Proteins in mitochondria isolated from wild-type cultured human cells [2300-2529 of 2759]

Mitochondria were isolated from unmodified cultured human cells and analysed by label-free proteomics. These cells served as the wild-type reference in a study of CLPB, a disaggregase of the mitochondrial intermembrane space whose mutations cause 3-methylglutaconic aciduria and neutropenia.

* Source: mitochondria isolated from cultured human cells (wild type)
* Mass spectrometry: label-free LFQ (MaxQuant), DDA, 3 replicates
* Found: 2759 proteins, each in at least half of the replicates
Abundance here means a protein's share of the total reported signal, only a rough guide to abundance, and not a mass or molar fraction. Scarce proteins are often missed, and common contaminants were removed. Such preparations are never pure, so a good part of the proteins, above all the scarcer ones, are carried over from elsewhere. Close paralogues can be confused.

* STK11IP, Serine/threonine-protein kinase 11-interacting protein [Q8N1F8]	20 ppm
* PALS1, Protein PALS1 [Q8N3R9]	20 ppm
* AKR1A1, Aldo-keto reductase family 1 member A1 [P14550]	20 ppm, detected in 2 of 3
* ZNF146, Zinc finger protein OZF [Q15072]	20 ppm, detected in 2 of 3
* PKP4, Plakophilin-4 [Q99569]	20 ppm
* CAMK2D, Calcium/calmodulin-dependent protein kinase type II subunit delta [Q13557]	20 ppm
* HMGN5, High mobility group nucleosome-binding domain-containing protein 5 [P82970]	20 ppm
* CCAR2, Cell cycle and apoptosis regulator protein 2 [Q8N163]	20 ppm
* TOX4/TOX3, TOX high mobility group box family member 4 [O94842]	20 ppm
* GLT8D1, Glycosyltransferase 8 domain-containing protein 1 [Q68CQ7]	19 ppm, detected in 2 of 3
* CMPK1, UMP-CMP kinase [P30085]	19 ppm
* FAM50A, Protein FAM50A [Q14320]	19 ppm, detected in 2 of 3
* CLASP1, CLIP-associating protein 1 [Q7Z460]	19 ppm
* PLOD3, Multifunctional procollagen lysine hydroxylase and glycosyltransferase LH3 [O60568]	19 ppm
* HELLS, Lymphoid-specific helicase [Q9NRZ9]	19 ppm
* VTI1B, Vesicle transport through interaction with t-SNAREs homolog 1B [Q9UEU0]	19 ppm, detected in 2 of 3
* PDIA5, Protein disulfide-isomerase A5 [Q14554]	19 ppm, detected in 2 of 3
* AIP, AH receptor-interacting protein [O00170]	19 ppm
* GOT1, Aspartate aminotransferase, cytoplasmic [P17174]	19 ppm
* CDIPT, CDP-diacylglycerol--inositol 3-phosphatidyltransferase [O14735]	19 ppm
* PARVA, Alpha-parvin [Q9NVD7]	19 ppm, detected in 2 of 3
* SNAP29, Synaptosomal-associated protein 29 [O95721]	19 ppm, detected in 2 of 3
* PFAS, Phosphoribosylformylglycinamidine synthase [O15067]	19 ppm
* STRN4, Striatin-4 [Q9NRL3]	19 ppm
* TAOK1, Serine/threonine-protein kinase TAO1 [Q7L7X3]	19 ppm, detected in 2 of 3
* PEX11B, Peroxisomal membrane protein 11B [O96011]	19 ppm
* RBM26, RNA-binding protein 26 [Q5T8P6]	19 ppm, detected in 2 of 3
* SMNDC1, Survival of motor neuron-related-splicing factor 30 [O75940]	19 ppm
* SLTM, SAFB-like transcription modulator [Q9NWH9]	19 ppm, detected in 2 of 3
* SPPL2A, Signal peptide peptidase-like 2A [Q8TCT8]	19 ppm
* SH3GLB2, Endophilin-B2 [Q9NR46]	19 ppm
* SOAT1, Sterol O-acyltransferase 1 [P35610]	19 ppm
* LAS1L, Ribosomal biogenesis protein LAS1L [Q9Y4W2]	19 ppm, detected in 2 of 3
* SRP68, Signal recognition particle subunit SRP68 [Q9UHB9]	19 ppm
* SMARCB1, SWI/SNF-related matrix-associated actin-dependent regulator of chromatin subfamily B member 1 [Q12824]	19 ppm
* SMDT1, Essential MCU regulator, mitochondrial [Q9H4I9]	19 ppm
* SLC6A15, Sodium-dependent neutral amino acid transporter B(0)AT2 [Q9H2J7]	19 ppm
* DHRS7B, Dehydrogenase/reductase SDR family member 7B [Q6IAN0]	19 ppm, detected in 2 of 3
* MTPN, Myotrophin [P58546]	19 ppm, detected in 2 of 3
* FAM241A, Uncharacterized protein FAM241A [Q8N8J7]	19 ppm
* NVL, Nuclear valosin-containing protein-like [O15381]	18 ppm, detected in 2 of 3
* UNC45A, Protein unc-45 homolog A [Q9H3U1]	18 ppm
* PSME3, Proteasome activator complex subunit 3 [P61289]	18 ppm, detected in 2 of 3
* ATP11C, Phospholipid-transporting ATPase IG [Q8NB49]	18 ppm
* AURKB, Aurora kinase B [Q96GD4]	18 ppm
* INCENP, Inner centromere protein [Q9NQS7]	18 ppm, detected in 2 of 3
* SNTB1, Beta-1-syntrophin [Q13884]	18 ppm
* CCNB1, G2/mitotic-specific cyclin-B1 [P14635]	18 ppm, detected in 2 of 3
* ARHGAP35, Rho GTPase-activating protein 35 [Q9NRY4]	18 ppm
* ITM2B, Integral membrane protein 2B [Q9Y287]	18 ppm, detected in 2 of 3
* MICALL1, MICAL-like protein 1 [Q8N3F8]	18 ppm, detected in 2 of 3
* SNX5, Sorting nexin-5 [Q9Y5X3]	18 ppm
* ADIPOR1, Adiponectin receptor protein 1 [Q96A54]	18 ppm
* MTERF3, Transcription termination factor 3, mitochondrial [Q96E29]	18 ppm
* ENPEP, Glutamyl aminopeptidase [Q07075]	18 ppm
* LPCAT2, Lysophosphatidylcholine acyltransferase 2 [Q7L5N7]	18 ppm, detected in 2 of 3
* MT-ND1, NADH-ubiquinone oxidoreductase chain 1 [P03886]	18 ppm, detected in 2 of 3
* OXSR1, Serine/threonine-protein kinase OSR1 [O95747]	18 ppm
* FSTL1, Follistatin-related protein 1 [Q12841]	18 ppm
* MYCBP, c-Myc-binding protein [Q99417]	18 ppm, detected in 2 of 3
* COL4A1/COL4A5, Collagen alpha-1(IV) chain [P02462]	18 ppm, detected in 2 of 3
* GPC4, Glypican-4 [O75487]	18 ppm, detected in 2 of 3
* LSM4, U6 snRNA-associated Sm-like protein LSm4 [Q9Y4Z0]	18 ppm
* GIPC1, PDZ domain-containing protein GIPC1 [O14908]	18 ppm, detected in 2 of 3
* PPIH, Peptidyl-prolyl cis-trans isomerase H [O43447]	18 ppm
* TXNL1, Thioredoxin-like protein 1 [O43396]	18 ppm
* WLS, Protein wntless homolog [Q5T9L3]	18 ppm, detected in 2 of 3
* LTA4H, Leukotriene A-4 hydrolase [P09960]	18 ppm
* KIF22, Kinesin-like protein KIF22 [Q14807]	17 ppm
* ITGA4, Integrin alpha-4 [P13612]	17 ppm
* SEC61G, Protein transport protein Sec61 subunit gamma [P60059]	17 ppm, detected in 2 of 3
* NOC3L, Nucleolar complex protein 3 homolog [Q8WTT2]	17 ppm, detected in 2 of 3
* AARS1, Alanine--tRNA ligase, cytoplasmic [P49588]	17 ppm, detected in 2 of 3
* LMAN2L, VIP36-like protein [Q9H0V9]	17 ppm
* DGKE, Diacylglycerol kinase epsilon [P52429]	17 ppm, detected in 2 of 3
* BUD31, Protein BUD31 homolog [P41223]	17 ppm
* RNF126, E3 ubiquitin-protein ligase RNF126 [Q9BV68]	17 ppm
* CKAP2, Cytoskeleton-associated protein 2 [Q8WWK9]	17 ppm
* BLOC1S1, Biogenesis of lysosome-related organelles complex 1 subunit 1 [P78537]	17 ppm
* MCMBP, Mini-chromosome maintenance complex-binding protein [Q9BTE3]	17 ppm
* PDK2, [Pyruvate dehydrogenase (acetyl-transferring)] kinase isozyme 2, mitochondrial [Q15119]	17 ppm, detected in 2 of 3
* SUGT1, Protein SGT1 homolog [Q9Y2Z0]	17 ppm, detected in 2 of 3
* MAT2A, S-adenosylmethionine synthase isoform type-2 [P31153]	17 ppm
* SART1, U4/U6.U5 tri-snRNP-associated protein 1 [O43290]	17 ppm
* TCEA1, Transcription elongation factor A protein 1 [P23193]	17 ppm, detected in 2 of 3
* WDHD1, WD repeat and HMG-box DNA-binding protein 1 [O75717]	17 ppm
* ZMYM4, Zinc finger MYM-type protein 4 [Q5VZL5]	17 ppm, detected in 2 of 3
* GOLM2, Protein GOLM2 [Q6P4E1]	17 ppm
* PSMD9, 26S proteasome non-ATPase regulatory subunit 9 [O00233]	17 ppm, detected in 2 of 3
* PRKAR2B, cAMP-dependent protein kinase type II-beta regulatory subunit [P31323]	17 ppm, detected in 2 of 3
* PNKP, Bifunctional polynucleotide phosphatase/kinase [Q96T60]	17 ppm
* EXOC2, Exocyst complex component 2 [Q96KP1]	17 ppm, detected in 2 of 3
* WAPL, Wings apart-like protein homolog [Q7Z5K2]	16 ppm, detected in 2 of 3
* TTYH3, Protein tweety homolog 3 [Q9C0H2]	16 ppm, detected in 2 of 3
* HNRNPH2, Heterogeneous nuclear ribonucleoprotein H2 [P55795]	16 ppm, detected in 2 of 3
* OTULINL, Inactive ubiquitin thioesterase OTULINL [Q9NUU6]	16 ppm
* PLPP3, Phospholipid phosphatase 3 [O14495]	16 ppm
* NEDD8, Ubiquitin-like protein NEDD8 [Q15843]	16 ppm, detected in 2 of 3
* SLMAP, Sarcolemmal membrane-associated protein [Q14BN4]	16 ppm, detected in 2 of 3
* TRIP13, Pachytene checkpoint protein 2 homolog [Q15645]	16 ppm
* RAB1A, Ras-related protein Rab-1A [P62820]	16 ppm, detected in 2 of 3
* TFCP2, Alpha-globin transcription factor CP2 [Q12800]	16 ppm
* ARL2, ADP-ribosylation factor-like protein 2 [P36404]	16 ppm
* AHCTF1, Protein ELYS [Q8WYP5]	16 ppm
* CHD1, Chromodomain-helicase-DNA-binding protein 1 [O14646]	16 ppm
* GMEB1/GMEB2, Glucocorticoid modulatory element-binding protein 1 [Q9Y692]	16 ppm
* CD320, CD320 antigen [Q9NPF0]	16 ppm, detected in 2 of 3
* THOC6, THO complex subunit 6 [Q86W42]	16 ppm
* CCDC127, Coiled-coil domain-containing protein 127 [Q96BQ5]	16 ppm, detected in 2 of 3
* GXYLT1, Glucoside xylosyltransferase 1 [Q4G148]	16 ppm
* ZMYM2, Zinc finger MYM-type protein 2 [Q9UBW7]	16 ppm, detected in 2 of 3
* CEP41, Centrosomal protein of 41 kDa [Q9BYV8]	16 ppm
* HMGCL, Hydroxymethylglutaryl-CoA lyase, mitochondrial [P35914]	16 ppm, detected in 2 of 3
* FARP2, FERM, ARHGEF and pleckstrin domain-containing protein 2 [O94887]	16 ppm, detected in 2 of 3
* ERGIC2, Endoplasmic reticulum-Golgi intermediate compartment protein 2 [Q96RQ1]	16 ppm, detected in 2 of 3
* GLOD4, Glyoxalase domain-containing protein 4 [Q9HC38]	16 ppm, detected in 2 of 3
* BLVRA, Biliverdin reductase A [P53004]	16 ppm
* ABAT, 4-aminobutyrate aminotransferase, mitochondrial [P80404]	16 ppm
* CSTF1, Cleavage stimulation factor subunit 1 [Q05048]	16 ppm, detected in 2 of 3
* SUGP2, SURP and G-patch domain-containing protein 2 [Q8IX01]	16 ppm
* TMEM259, Membralin [Q4ZIN3]	16 ppm, detected in 2 of 3
* CSNK1A1/CSNK1A1L, Casein kinase I isoform alpha [P48729]	16 ppm, detected in 2 of 3
* BAZ2A, Bromodomain adjacent to zinc finger domain protein 2A [Q9UIF9]	16 ppm, detected in 2 of 3
* MRPL52, Large ribosomal subunit protein mL52 [Q86TS9]	16 ppm, detected in 2 of 3
* ANO6, Anoctamin-6 [Q4KMQ2]	16 ppm
* SLC30A7, Zinc transporter 7 [Q8NEW0]	16 ppm
* ITPR1, Inositol 1,4,5-trisphosphate-gated calcium channel ITPR1 [Q14643]	16 ppm
* ITPR2, Inositol 1,4,5-trisphosphate-gated calcium channel ITPR2 [Q14571]	16 ppm, detected in 2 of 3
* BPNT2, Golgi-resident adenosine 3',5'-bisphosphate 3'-phosphatase [Q9NX62]	16 ppm, detected in 2 of 3
* MAN1A1, Mannosyl-oligosaccharide 1,2-alpha-mannosidase IA [P33908]	16 ppm
* DDX24, ATP-dependent RNA helicase DDX24 [Q9GZR7]	16 ppm
* P4HA2, Prolyl 4-hydroxylase subunit alpha-2 [O15460]	16 ppm, detected in 2 of 3
* CAPN2, Calpain-2 catalytic subunit [P17655]	15 ppm
* SCAF4/SCAF8, SR-related and CTD-associated factor 4 [O95104]	15 ppm
* VPS53, Vacuolar protein sorting-associated protein 53 homolog [Q5VIR6]	15 ppm
* CEP170, Centrosomal protein of 170 kDa [Q5SW79]	15 ppm
* ARPC1A, Actin-related protein 2/3 complex subunit 1A [Q92747]	15 ppm, detected in 2 of 3
* UACA, Uveal autoantigen with coiled-coil domains and ankyrin repeats [Q9BZF9]	15 ppm, detected in 2 of 3
* PKMYT1, Membrane-associated tyrosine- and threonine-specific cdc2-inhibitory kinase [Q99640]	15 ppm
* TTF2, Transcription termination factor 2 [Q9UNY4]	15 ppm
* SIRT5, NAD-dependent protein deacylase sirtuin-5, mitochondrial [Q9NXA8]	15 ppm
* ZNF451, E3 SUMO-protein ligase ZNF451 [Q9Y4E5]	15 ppm
* B3GALT6, Beta-1,3-galactosyltransferase 6 [Q96L58]	15 ppm
* DNAJC2, DnaJ homolog subfamily C member 2 [Q99543]	15 ppm
* RFTN1, Raftlin [Q14699]	15 ppm
* CDK5, Cyclin-dependent kinase 5 [Q00535]	15 ppm
* EXOC8, Exocyst complex component 8 [Q8IYI6]	15 ppm
* FXR2, RNA-binding protein FXR2 [P51116]	15 ppm, detected in 2 of 3
* PARD3, Partitioning defective 3 homolog [Q8TEW0]	15 ppm
* IDE, Insulin-degrading enzyme [P14735]	15 ppm
* YRDC, Threonylcarbamoyl-AMP synthase [Q86U90]	15 ppm
* RBM28, RNA-binding protein 28 [Q9NW13]	15 ppm
* RPL7L1, Ribosomal protein uL30-like [Q6DKI1]	15 ppm
* NOLC1, Nucleolar and coiled-body phosphoprotein 1 [Q14978]	15 ppm
* PHC2, Polyhomeotic-like protein 2 [Q8IXK0]	14 ppm
* RSU1, Ras suppressor protein 1 [Q15404]	14 ppm
* ETHE1, Persulfide dioxygenase ETHE1, mitochondrial [O95571]	14 ppm, detected in 2 of 3
* WDR18, WD repeat-containing protein 18 [Q9BV38]	14 ppm
* CAST, Calpastatin [P20810]	14 ppm, detected in 2 of 3
* ATP1A3, Sodium/potassium-transporting ATPase subunit alpha-3 [P13637]	14 ppm, detected in 2 of 3
* MDN1, Midasin [Q9NU22]	14 ppm
* COPE, Coatomer subunit epsilon [O14579]	14 ppm
* ARPC5L, Actin-related protein 2/3 complex subunit 5-like protein [Q9BPX5]	14 ppm
* PAFAH1B2, Platelet-activating factor acetylhydrolase IB subunit alpha2 [P68402]	14 ppm
* ZMYM3, Zinc finger MYM-type protein 3 [Q14202]	14 ppm, detected in 2 of 3
* PHF3, PHD finger protein 3 [Q92576]	14 ppm, detected in 2 of 3
* GYG1, Glycogenin-1 [P46976]	14 ppm
* RRM1, Ribonucleoside-diphosphate reductase large subunit [P23921]	14 ppm
* KIFBP, KIF-binding protein [Q96EK5]	14 ppm
* TMEM87A, Transmembrane protein 87A [Q8NBN3]	14 ppm
* GNB4, Guanine nucleotide-binding protein subunit beta-4 [Q9HAV0]	14 ppm
* ZNF24, Zinc finger protein 24 [P17028]	14 ppm, detected in 2 of 3
* ARID2, AT-rich interactive domain-containing protein 2 [Q68CP9]	14 ppm
* ATL2, Atlastin-2 [Q8NHH9]	14 ppm
* FOXK1, Forkhead box protein K1 [P85037]	14 ppm
* POLR1C, DNA-directed RNA polymerases I and III subunit RPAC1 [O15160]	14 ppm, detected in 2 of 3
* PPAT, Amidophosphoribosyltransferase [Q06203]	14 ppm, detected in 2 of 3
* PAXBP1, PAX3- and PAX7-binding protein 1 [Q9Y5B6]	14 ppm
* SHTN1, Shootin-1 [A0MZ66]	14 ppm
* ZW10, Centromere/kinetochore protein zw10 homolog [O43264]	14 ppm
* EXOSC10, Exosome complex component 10 [Q01780]	14 ppm, detected in 2 of 3
* ANAPC7, Anaphase-promoting complex subunit 7 [Q9UJX3]	14 ppm
* SNX18, Sorting nexin-18 [Q96RF0]	14 ppm
* PIGS, GPI-anchor transamidase component PIGS [Q96S52]	14 ppm
* SLC33A1, Acetyl-coenzyme A transporter 1 [O00400]	14 ppm, detected in 2 of 3
* UBE2C, Ubiquitin-conjugating enzyme E2 C [O00762]	14 ppm
* SEPTIN6, Septin-6 [Q14141]	14 ppm
* SLC35F2, Solute carrier family 35 member F2 [Q8IXU6]	14 ppm
* POU2F1/POU2F2/POU2F3, POU domain, class 2, transcription factor 1 [P14859]	14 ppm, detected in 2 of 3
* ISY1, Pre-mRNA-splicing factor ISY1 homolog [Q9ULR0]	14 ppm, detected in 2 of 3
* SF3B6, Splicing factor 3B subunit 6 [Q9Y3B4]	13 ppm, detected in 2 of 3
* PURA, Transcriptional activator protein Pur-alpha [Q00577]	13 ppm
* TRIM4, E3 ubiquitin-protein ligase TRIM4 [Q9C037]	13 ppm
* WDR3, WD repeat-containing protein 3 [Q9UNX4]	13 ppm, detected in 2 of 3
* CSNK2A2, Casein kinase II subunit alpha' [P19784]	13 ppm, detected in 2 of 3
* CIT, Citron Rho-interacting kinase [O14578]	13 ppm
* ROR2, Tyrosine-protein kinase transmembrane receptor ROR2 [Q01974]	13 ppm, detected in 2 of 3
* SLC5A6, Sodium-dependent multivitamin transporter [Q9Y289]	13 ppm, detected in 2 of 3
* TEX10, Testis-expressed protein 10 [Q9NXF1]	13 ppm, detected in 2 of 3
* CAPN7, Calpain-7 [Q9Y6W3]	13 ppm, detected in 2 of 3
* SEC31A, Protein transport protein Sec31A [O94979]	13 ppm, detected in 2 of 3
* UGT8, 2-hydroxyacylsphingosine 1-beta-galactosyltransferase [Q16880]	13 ppm
* CDCA8, Borealin [Q53HL2]	13 ppm
* MPDZ, Multiple PDZ domain protein [O75970]	13 ppm
* ZC3H15, Zinc finger CCCH domain-containing protein 15 [Q8WU90]	13 ppm, detected in 2 of 3
* CNNM3, Metal transporter CNNM3 [Q8NE01]	13 ppm, detected in 2 of 3
* MYO18A, Unconventional myosin-XVIIIa [Q92614]	13 ppm, detected in 2 of 3
* SRC, Proto-oncogene tyrosine-protein kinase Src [P12931]	13 ppm
* TBC1D15, TBC1 domain family member 15 [Q8TC07]	13 ppm, detected in 2 of 3
* CTBP2, C-terminal-binding protein 2 [P56545]	13 ppm, detected in 2 of 3
* PRKCI, Protein kinase C iota type [P41743]	13 ppm, detected in 2 of 3
* TERF2, Telomeric repeat-binding factor 2 [Q15554]	13 ppm
* ANXA6, Annexin A6 [P08133]	13 ppm
* GUF1, Translation factor GUF1, mitochondrial [Q8N442]	13 ppm, detected in 2 of 3
* GLE1, mRNA export factor GLE1 [Q53GS7]	13 ppm
* ITGAV, Integrin alpha-V [P06756]	13 ppm
* POLR2A, DNA-directed RNA polymerase II subunit RPB1 [P24928]	13 ppm, detected in 2 of 3
* ECE1, Endothelin-converting enzyme 1 [P42892]	12 ppm
* HGS, Hepatocyte growth factor-regulated tyrosine kinase substrate [O14964]	12 ppm, detected in 2 of 3
* USP48, Ubiquitin carboxyl-terminal hydrolase 48 [Q86UV5]	12 ppm, detected in 2 of 3
* SMIM26, Small integral membrane protein 26 [A0A096LP01]	12 ppm, detected in 2 of 3
* STK10, Serine/threonine-protein kinase 10 [O94804]	12 ppm
* HSD17B11, Estradiol 17-beta-dehydrogenase 11 [Q8NBQ5]	12 ppm, detected in 2 of 3
* PSMA3, Proteasome subunit alpha type-3 [P25788]	12 ppm, detected in 2 of 3
* STK24, Serine/threonine-protein kinase 24 [Q9Y6E0]	12 ppm
* KAT7, Histone acetyltransferase KAT7 [O95251]	12 ppm, detected in 2 of 3
* MLYCD, Malonyl-CoA decarboxylase, mitochondrial [O95822]	12 ppm
* GPX8, Probable glutathione peroxidase 8 [Q8TED1]	12 ppm, detected in 2 of 3
* BCKDK, Branched-chain alpha-ketoacid dehydrogenase kinase [O14874]	12 ppm
* CYP4X1, Cytochrome P450 4X1 [Q8N118]	12 ppm